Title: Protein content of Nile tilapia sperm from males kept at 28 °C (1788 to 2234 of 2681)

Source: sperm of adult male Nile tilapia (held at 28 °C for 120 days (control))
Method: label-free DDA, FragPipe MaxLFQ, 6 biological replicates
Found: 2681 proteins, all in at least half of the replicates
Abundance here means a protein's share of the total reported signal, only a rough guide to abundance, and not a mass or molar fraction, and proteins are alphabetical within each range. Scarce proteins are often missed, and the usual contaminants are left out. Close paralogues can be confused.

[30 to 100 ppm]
gene,name
A0A669B768,Complex 1 LYR protein domain-containing protein
A0A669BB11,Peptidase M60 domain-containing protein
A0A669CTN1,Protein kinase domain-containing protein
A0A669D388,Si:ch211-156b7.4
A0A669DWI1,Ubiquinol-cytochrome c reductase complex assembly factor 4
A0A669E2R3,Cilia- and flagella-associated protein HOATZ
A0A669F4I9,Heat shock protein family A (Hsp70) member 1B
aadat,"Kynurenine/alpha-aminoadipate aminotransferase, mitochondrial"
acss2,Acetyl-coenzyme A synthetase
actr2,Actin-related protein 2
adam10a,Disintegrin and metalloproteinase domain-containing protein 10
akna,AT-hook transcription factor
akr7a3,Aldo-keto reductase family 7 like/pseudo
alg3,"Dol-P-Man:Man(5)GlcNAc(2)-PP-Dol alpha-1,3-mannosyltransferase"
anp32b,Acidic leucine-rich nuclear phosphoprotein 32 family member
anxa2a,Annexin
aptx,Aprataxin
arl2,ADP-ribosylation factor-like protein 2
asz1,"Ankyrin repeat, SAM and basic leucine zipper domain containing 1"
atg7,Ubiquitin-like modifier-activating enzyme ATG7
atp6ap1a,ATPase H+ transporting accessory protein 1a
atp6v0a1a,V-type proton ATPase subunit a
ATP6V1A,H(+)-transporting two-sector ATPase
atp6v1g1,V-type proton ATPase subunit G
aup1,Lipid droplet-regulating VLDL assembly factor AUP1
axdnd1,Axonemal dynein light chain domain containing 1
bcl2l1,Bcl-2-like protein 1
BPHL,Biphenyl hydrolase like
c9,Complement component C9
capga,Macrophage-capping protein
card19,Caspase recruitment domain-containing protein 19
carhsp1,Calcium regulated heat stable protein 1
cars1,"Cysteine--tRNA ligase, cytoplasmic"
cars2,"Probable cysteine--tRNA ligase, mitochondrial"
cc2d2a,Coiled-coil and C2 domain containing 2A
ccdc15,Coiled-coil domain containing 15
ccdc18,Coiled-coil domain containing 18
CDH2,Cadherin 2
CDH4,Cadherin-4
cdk5rap3,CDK5 regulatory subunit associated protein 3
CFAP221,Cilia and flagella associated protein 221
cfap57,Cilia and flagella associated protein 57
chmp5a,Charged multivesicular body protein 5
ciao2a,Cytosolic iron-sulfur assembly component 2A
cimip5,Uncharacterized protein
clns1a,Methylosome subunit pICln
coro1c,Coronin
cpt1ab,carnitine O-palmitoyltransferase
csnk2a2b,non-specific serine/threonine protein kinase
ctbp1,C-terminal binding protein 1
cul4a,Cullin 4A
CUTA,CutA divalent cation tolerance homolog
cyfip2,Cytoplasmic FMR1-interacting protein
dap3,Small ribosomal subunit protein mS29
dbi,Acyl-CoA-binding protein
dcst1,DC-STAMP domain containing 1
dcst2,DC-STAMP domain containing 2
dctn2,Dynactin 2 (p50)
dnajb12a,DnaJ heat shock protein family (Hsp40) member B12a
dnm1l,Dynamin-1-like protein
dpcd,Protein DPCD
ECHDC1,Ethylmalonyl-CoA decarboxylase
EIF3B,Eukaryotic translation initiation factor 3 subunit B
EIF3F,Eukaryotic translation initiation factor 3 subunit F
EIF3L,Eukaryotic translation initiation factor 3 subunit L
epn1a,Epsin 1a
erap1b,Aminopeptidase
ethe1,"Persulfide dioxygenase ETHE1, mitochondrial"
fam118b,Protein FAM118B
fam3c,FAM3 metabolism regulating signaling molecule C
fkbp8,peptidylprolyl isomerase
g3bp1,GTPase activating protein (SH3 domain) binding protein 1
g6pd,Glucose-6-phosphate 1-dehydrogenase
gca,Grancalcin
gdi2,Rab GDP dissociation inhibitor
GFM1,"Elongation factor G, mitochondrial"
glmna,"Glomulin, FKBP associated protein a"
gmps,GMP synthase [glutamine-hydrolyzing]
grpel1,GrpE protein homolog
GRTP1,Growth hormone-regulated TBC protein 1
gsta,Glutathione S-transferase
hacd3,Very-long-chain (3R)-3-hydroxyacyl-CoA dehydratase
haus4,"HAUS augmin-like complex, subunit 4"
haus6,HAUS augmin-like complex subunit 6 N-terminal domain-containing protein
hdac8,Histone deacetylase 8
hsbp1b,Heat shock factor binding protein 1b
hspa4l,Heat shock protein family A (Hsp70) member 4 like
I3KBZ2,Armadillo repeat-containing domain-containing protein
I3KSQ2,NACHT LRR and PYD domain-containing protein
ints3,Integrator complex subunit 3
ipo7,Importin 7
KCMF1,E3 ubiquitin-protein ligase KCMF1
kiaa0753,Si:dkey-243i1.1
kpna4,Importin subunit alpha
ldhd,"D-lactate dehydrogenase, mitochondrial"
LIAS,"Lipoyl synthase, mitochondrial"
lnpk,Endoplasmic reticulum junction formation protein lunapark
LOC100690235,Selenoprotein J
LOC100690837,Thioredoxin
LOC100692818,Coiled-coil domain containing 106a
LOC100692970,N-acetyllactosamine synthase
LOC100693529,Serine/arginine-rich splicing factor 10
LOC100693640,hexokinase
LOC100693886,Bryoporin-like
LOC100697758,small monomeric GTPase
LOC100697880,cyclin-dependent kinase
LOC100697912,"NAD(P)H oxidoreductase RTN4IP1, mitochondrial"
LOC100698075,Regulator of chromosome condensation (RCC1) and BTB (POZ) domain containing protein 1
LOC100698458,"Retinol dehydrogenase 12, like"
LOC100698633,small monomeric GTPase
LOC100699423,Surfeit locus protein 4
LOC100699761,Ependymin
LOC100701353,NudE neurodevelopment protein 1
LOC100701476,"Phosphatidylinositol-4-phosphate 5-kinase, type I, alpha, b"
LOC100702225,Coatomer subunit beta'
LOC100702706,Actin-related protein 2/3 complex subunit 4
LOC100703871,Coiled-coil-helix-coiled-coil-helix domain containing 6b
LOC100706977,Zgc:100868
LOC100707769,La-related protein 4B
LOC100708614,Calcium-independent phospholipase A2-gamma
LOC100710281,Serine/threonine-protein phosphatase
LOC100710349,"Phosphatidylinositol-4,5-bisphosphate 4-phosphatase"
LOC100710757,Thiosulfate sulfurtransferase like domain containing 1
LOC100712427,Inositol-1-monophosphatase
LOC102077099,Amine oxidase
LOC102081219,"ATP-dependent RNA helicase SUPV3L1, mitochondrial"
LOC102081239,Transferrin receptor protein 1
LOC109195657,Peroxisomal trans-2-enoyl-CoA reductase
lrrc18b,Leucine rich repeat containing 18
lrrc20,Leucine rich repeat containing 20
LSM6,U6 snRNA-associated Sm-like protein LSm6
macrod1,Mono-ADP ribosylhydrolase 1
map2k2b,Dual specificity mitogen-activated protein kinase kinase 2
mapda,"N6,N6-dimethyl-AMP deaminase"
mapre1,Microtubule-associated protein RP/EB family member 1
marc1,Mitochondrial amidoxime-reducing component 1
mdh1ab,Malate dehydrogenase
mertka,receptor protein-tyrosine kinase
mest,Mesoderm specific transcript
mfge8b,Milk fat globule EGF and factor V/VIII domain containing b
mif,Macrophage migration inhibitory factor
mindy3,Ubiquitin carboxyl-terminal hydrolase MINDY
mmaa,Metabolism of cobalamin associated A
mmab,Corrinoid adenosyltransferase MMAB
mrpl11,Large ribosomal subunit protein uL11
mrpl13,Large ribosomal subunit protein uL13m
mrpl20,Large ribosomal subunit protein bL20m
mrpl22,Large ribosomal subunit protein uL22m
mrpl3,Large ribosomal subunit protein uL3m
mrpl39,Large ribosomal subunit protein mL39
mrpl44,Large ribosomal subunit protein mL44
mrpl45,Large ribosomal subunit protein mL45
mrpl48,Large ribosomal subunit protein mL48
mrpl9,Large ribosomal subunit protein bL9m
mrps18b,Small ribosomal subunit protein mS40
mrps2,Small ribosomal subunit protein uS2m
mrps22,Mitochondrial ribosomal protein S22
mrps23,Small ribosomal subunit protein mS23
mrps34,Mitochondrial ribosomal protein S34
MTERF1,Mitochondrial transcription termination factor 1
mtres1,Mitochondrial transcription rescue factor 1
NAAA,N-acylethanolamine-hydrolyzing acid amidase
nap1l1,Nucleosome assembly protein 1-like 1
nars1,"Asparagine--tRNA ligase, cytoplasmic"
nccrp1,"P1, F-box associated domain containing"
NCSTN,Nicastrin
NDUFA1,NADH dehydrogenase [ubiquinone] 1 alpha subcomplex subunit 1
ndufa3,NADH dehydrogenase [ubiquinone] 1 alpha subcomplex subunit 3
niban2a,Niban apoptosis regulator 2a
npepl1,Aminopeptidase like 1
nudt13,NAD(+) diphosphatase
nvl,Nuclear VCP like
ostf1,Osteoclast-stimulating factor 1
pacsin1b,Protein kinase C and casein kinase substrate in neurons 1b
paics,PurE domain-containing protein
PANX,Pannexin
pcna,DNA sliding clamp PCNA
PEF1,Peflin
pigv,GPI mannosyltransferase 2
pin1,Peptidyl-prolyl cis-trans isomerase
piwil1,Piwi-like RNA-mediated gene silencing 1
plekhf2,Pleckstrin homology domain-containing family F member 2
polb,DNA polymerase
ppie,Peptidyl-prolyl cis-trans isomerase E
ppih,Peptidyl-prolyl cis-trans isomerase
ppil1,Peptidyl-prolyl cis-trans isomerase
ppox,Protoporphyrinogen oxidase
ppp3ccb,Serine/threonine-protein phosphatase
prkar1a,cAMP-dependent protein kinase type I-alpha regulatory subunit
prune,Prune exopolyphosphatase
psma6a,Proteasome subunit alpha type
psmd9,26S proteasome non-ATPase regulatory subunit 9
psme1,Proteasome activator complex subunit 1
psme2,Proteasome activator complex subunit 2
ptcd3,Small ribosomal subunit protein mS39
PTDSS1,Phosphatidylserine synthase
ptdss2,Phosphatidylserine synthase
ptrh2,"Peptidyl-tRNA hydrolase 2, mitochondrial"
ptrhd1,peptidyl-tRNA hydrolase
pudp,Pseudouridine-5'-phosphatase
rab1ba,Ras-related protein Rab-1B
rab3aa,Ras-related protein Rab-3
rab3ip,RAB3A interacting protein (rabin3)
rabl6b,"RAB, member RAS onco family like 6"
rad21b,RAD21 cohesin complex component b
rex1bd,Required for excision 1-B domain containing
rfc2,Replication factor C subunit 2
rhebl1,GTP-binding protein Rheb
riiad1,RIIa domain-containing protein
RNF126,RING-type E3 ubiquitin transferase
rp2,Protein XRP2
rps12,40S ribosomal protein S12
rtn4ip1,"NAD(P)H oxidoreductase RTN4IP1, mitochondrial"
SCD,stearoyl-CoA 9-desaturase
SCO2,Synthesis of cytochrome C oxidase 2
SH3GLB2,Endophilin-B1
si:ch211-272n13.3,Uncharacterized protein
si:dkeyp-120h9.1,Si:dkeyp-120h9.1
SLC25A1,Solute carrier family 25 member 1
slc25a15b,Solute carrier family 25 member 15b
slc25a35,Solute carrier family 25 member 35
slc35b4,Solute carrier family 35 member B4
slc4a2b,Anion exchange protein
smx5,U6 snRNA-associated Sm-like protein LSm2
snrpe,Small nuclear ribonucleoprotein E
snx30,Sorting nexin-30
spice1,Spindle and centriole-associated protein 1
spr,Sepiapterin reductase
sptan1,"Spectrin alpha chain, non-erythrocytic 1"
sri,Sorcin
stpg2,Sperm-tail PG-rich repeat containing 2
supt16h,FACT complex subunit
tbc1d20,TBC1 domain family member 20
tbrg4,FAST kinase domain-containing protein 4
thap4,THAP domain containing 4
thnsl2,Threonine synthase-like 2
timm44,Mitochondrial import inner membrane translocase subunit TIM44
tmem101,Transmembrane protein 101
TMEM138,Transmembrane protein 138
tmem177,Transmembrane protein 177
tmem214,Transmembrane protein 214
tmem260,Transmembrane protein 260
tmem65,Transmembrane protein 65
tmtc3,Protein O-mannosyl-transferase TMTC3
tmub1,Transmembrane and ubiquitin-like domain-containing protein 1
tnpo2b,Transportin 2
trmu,Mitochondrial tRNA-specific 2-thiouridylase 1
ttll9,Tubulin--tyrosine ligase-like protein 9
txndc12,Thioredoxin domain-containing protein 12
txnrd2.2,thioredoxin-disulfide reductase (NADPH)
uba5,Ubiquitin-like modifier-activating enzyme 5
ube4a,Ubiquitin conjugation factor E4 A
use1,Vesicle transport protein USE1
VAMP3,Vesicle associated membrane protein 3
wars2,"Tryptophan--tRNA ligase, mitochondrial"
wdr5,WD repeat domain 5
wu:fi04e12,Desmoplakin b
yars1,Tyrosine--tRNA ligase
ykt6,YKT6 v-SNARE homolog (S. cerevisiae)
zc2hc1a,Zinc finger C2HC domain-containing protein 1A
zdhhc6,Palmitoyltransferase
zgc:101765,Zgc:101765
zmynd10,Zinc finger MYND domain-containing protein 10
zw10,Centromere/kinetochore protein zw10 homolog

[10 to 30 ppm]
symbol,protein
A0A669BT29,Uncharacterized protein
A0A669C5D1,Protein kinase domain-containing protein
A0A669ERI4,Fatty-acid amide hydrolase 1
abhd6,acylglycerol lipase
adad1,Adenosine deaminase domain containing 1 (testis-specific)
adcyap1,Adenylate cyclase activating polypeptide 1a
agpat3,1-acylglycerol-3-phosphate O-acyltransferase 3
ahctf1,AT hook containing transcription factor 1
akip1,A kinase (PRKA) interacting protein 1
aldh16a1,"Aldehyde dehydrogenase 16 family, member A1"
ankrd28b,Ankyrin repeat domain 28
ap2a1,AP-2 complex subunit alpha
AREL1,Apoptosis-resistant E3 ubiquitin protein ligase 1
arl13b,ADP-ribosylation factor-like 13b
arl8bb,ADP-ribosylation factor-like 8Bb
armc9,LisH domain-containing protein ARMC9
atox1,Copper transport protein ATOX1
atp2a1l,Calcium-transporting ATPase
atp6v1e1a,ATPase H+ transporting V1 subunit E1a
blmh,Bleomycin hydrolase
bpgm,Phosphoglycerate mutase
bpnt2,inositol-phosphate phosphatase
C1orf43,Lipid transport auxiliary protein 1
c1qtnf5,C1q and TNF related 5
camk2g2,calcium/calmodulin-dependent protein kinase
capn9,Calpain 9
carm1,Histone-arginine methyltransferase CARM1
cbwd,COBW domain containing
cfap99,Cilia and flagella associated protein 99
CHMP1B,Charged multivesicular body protein 1B
CIAO1,Probable cytosolic iron-sulfur protein assembly protein CIAO1
CKB,creatine kinase
clu,Clusterin
dag1,Dystroglycan 1
dcps,m7GpppX diphosphatase
DDX39A,RNA helicase
dera,Deoxyribose-phosphate aldolase
dhrs1,Dehydrogenase/reductase (SDR family) member 1
dio1,Type I iodothyronine deiodinase
DNAJC30,DnaJ heat shock protein family (Hsp40) member C30
dync1li1,Dynein light intermediate chain
dyrk2,dual-specificity kinase
edem3,"alpha-1,2-Mannosidase"
efr3a,Protein EFR3 homolog A
eif2s3,protein-synthesizing GTPase
EIF3C,Eukaryotic translation initiation factor 3 subunit C
EIF3K,Eukaryotic translation initiation factor 3 subunit K
ephx4,Epoxide hydrolase 4
ERG28,Ergosterol biosynthesis 28 homolog
fabp4b,Cellular retinoic acid-binding protein 1
fam126b,Hyccin PI4KA lipid kinase complex subunit 2
fbxw10,F-box and WD repeat domain containing 10
fibpa,Fibroblast growth factor (acidic) intracellular binding protein a
gdpd1,Glycerophosphodiester phosphodiesterase domain containing 1
gemin2,Gem-associated protein 2
gimap4,GTPase IMAP family member 4
gnb1b,"Guanine nucleotide binding protein (G protein), beta polypeptide 1b"
gstk1,Glutathione S-transferase kappa
haus3,"HAUS augmin-like complex, subunit 3"
haus5,"HAUS augmin-like complex, subunit 5"
haus7,"HAUS augmin-like complex, subunit 7"
hpxb,Hemopexin
I3JUC2,Small ribosomal subunit protein bS6m
I3K9D3,Uncharacterized protein
I3KAS7,Inter-alpha-trypsin inhibitor heavy chain 3
I3KNV7,Actinoporin-like protein
ipo9,Importin 9
irak1bp1,Interleukin-1 receptor-associated kinase 1 binding protein 1
jade1,Protein Jade-1
krtcap2,Dolichyl-diphosphooligosaccharide--protein glycosyltransferase subunit KCP2
lactb,"Lactamase, beta"
lasp1,LIM and SH3 domain protein 1
lbr,Delta(14)-sterol reductase LBR
lg23h8orf74,Si:dkey-100n19.2
lgals9l3,Galectin
LOC100690786,Atlastin GTPase 2
LOC100693800,SURF1-like protein
LOC100694993,carbonyl reductase (NADPH)
LOC100695569,Thromboxane-A synthase
LOC100697050,Radixin
LOC100698681,"GDP-Man:Man(3)GlcNAc(2)-PP-Dol alpha-1,2-mannosyltransferase"
LOC100699547,Peptidyl-prolyl cis-trans isomerase
LOC100699679,Core histone macro-H2A
LOC100699971,ribose-phosphate diphosphokinase
LOC100701990,Phosphoinositide phospholipase C
LOC100702173,Golgi transport 1Bb
LOC100703580,Alpha-tocopherol transfer protein
LOC100704411,Choline transporter-like protein
LOC100704560,Phosphatidylinositol transfer protein alpha isoform
LOC100705436,Betaine--homocysteine S-methyltransferase 1
LOC100708348,Phosphatidylinositol transfer protein beta isoform
LOC100710189,Cytochrome c oxidase assembly factor COX18
LOC100711430,glutaminase
LOC100712087,Leucine-rich repeat-containing protein 51
LOC100712095,Uncharacterized oxidoreductase YjmC
LOC100712451,Obg-like ATPase 1
LOC106096418,small monomeric GTPase
LOC106096466,Cell division control protein 42 homolog
LOC106098495,Glycosyltransferase family 92 protein
LOC112842908,RNA helicase
LRRC18,Leucine rich repeat containing 18
lyrm5a,LYR motif containing 5a
lztfl1,Leucine zipper transcription factor-like protein 1
meak7,MTOR-associated protein MEAK7
memo1,Protein MEMO1
MEX3D,Mex-3 RNA binding family member D
mmgt1,Membrane magnesium transporter
mogs,Mannosyl-oligosaccharide glucosidase
morn5,MORN repeat-containing protein 5
mrpl17,Large ribosomal subunit protein bL17m
mrpl37,Large ribosomal subunit protein mL37
mrpl43,Large ribosomal subunit protein mL43
mrps14,"28S ribosomal protein S14, mitochondrial"
mrps16,Small ribosomal subunit protein bS16m
mrps18a,Large ribosomal subunit protein mL66
mrps26,Small ribosomal subunit protein mS26
mtmr2,"Phosphatidylinositol-3,5-bisphosphate 3-phosphatase MTMR2"
mul2,RING-type E3 ubiquitin transferase
myl12.2,"Myosin, light chain 12, genome duplicate 2"
naxd,ATP-dependent (S)-NAD(P)H-hydrate dehydratase
nme3,Nucleoside diphosphate kinase
NUBP1,"NUBP iron-sulfur cluster assembly factor 1, cytosolic"
nudt5,ADP-sugar pyrophosphatase
ofd1,OFD1 centriole and centriolar satellite protein
PACS1,Phosphofurin acidic cluster sorting protein 1
pcmt,Protein-L-isoaspartate O-methyltransferase
pgls,6-phosphogluconolactonase
pik3c3,Phosphatidylinositol 3-kinase catalytic subunit type 3
plcd1a,Phosphoinositide phospholipase C
pmpca,"Peptidase, mitochondrial processing subunit alpha"
pofut1,GDP-fucose protein O-fucosyltransferase 1
poglut3,Protein O-glucosyltransferase 3
PRPSAP1,Phosphoribosyl pyrophosphate synthetase-associated protein 1
psap,Prosaposin
psmg2,Proteasome assembly chaperone 2
ptpmt1,Phosphatidylglycerophosphatase and protein-tyrosine phosphatase 1
ptrh1,peptidyl-tRNA hydrolase
puraa,Purine-rich element binding protein Aa
pxk,PX domain-containing protein kinase-like protein
RDH13,NADP-retinol dehydrogenase
rnls,"Renalase, FAD-dependent amine oxidase"
sec24a,"SEC24 homolog A, COPII coat complex component"
sec24d,"SEC24 homolog D, COPII coat complex component"
sec62,Translocation protein SEC62
SELENOP,Selenoprotein P
si:ch211-210c8.6,Si:ch211-210c8.6
si:dkey-122a22.2,Si:dkey-122a22.2
sirt2,NAD-dependent protein deacetylase
slain2,"SLAIN motif family, member 2"
slc25a10b,Mitochondrial dicarboxylate carrier
slc25a25b,Solute carrier family 25 member 25b
slc35a3a,Solute carrier family 35 member A3a
snx1a,Sorting nexin-1
spaca6,Ig-like domain-containing protein
srsf4,Serine and arginine rich splicing factor 4
stam,Signal transducing adaptor molecule (SH3 domain and ITAM motif) 1
stub1,E3 ubiquitin-protein ligase CHIP
stx16,Syntaxin-16
stx5a,Syntaxin-5
stx7,Syntaxin-7
tamm41,"Phosphatidate cytidylyltransferase, mitochondrial"
terf2ip,Telomeric repeat-binding factor 2-interacting protein 1
timm13,Mitochondrial import inner membrane translocase subunit
timp2a,Metalloproteinase inhibitor 2
tm7sf2,Delta(14)-sterol reductase TM7SF2
tm9sf3,Transmembrane 9 superfamily member
tmem68,Transmembrane protein 68
tor2a,Torsin family 2 member A
ttc7b,Tetratricopeptide repeat protein 7B
ube2z,Ubiquitin-conjugating enzyme E2 Z
UBQLN4,Ubiquilin-4
unc45a,Unc-45 myosin chaperone A
upp1,Uridine phosphorylase
vcpip1,Deubiquitinating protein VCPIP1
vps16,Vacuolar protein sorting-associated protein 16 homolog
wdr35,WD repeat-containing protein 35
xpnpep1,"X-prolyl aminopeptidase (aminopeptidase P) 1, soluble"
xpo7,Exportin 7
yars2,Tyrosine--tRNA ligase
ybey,YbeY metalloendoribonuclease
yif1b,Protein YIF1
zgc:153993,Zgc:153993
zgc:172121,Zgc:172121